**tal Transaldolase, Vibrio parahaemolyticus**

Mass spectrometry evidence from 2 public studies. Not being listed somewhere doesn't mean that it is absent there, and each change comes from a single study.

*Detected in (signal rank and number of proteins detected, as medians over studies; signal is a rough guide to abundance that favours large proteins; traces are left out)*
cultured cells | no. 68 of 2200 (1 study)
biofilm | no. 120 of 1600 (1 study)

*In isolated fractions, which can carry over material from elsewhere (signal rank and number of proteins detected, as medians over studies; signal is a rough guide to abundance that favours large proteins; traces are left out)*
cultured cells, culture medium | no. 120 of 790 (1 study)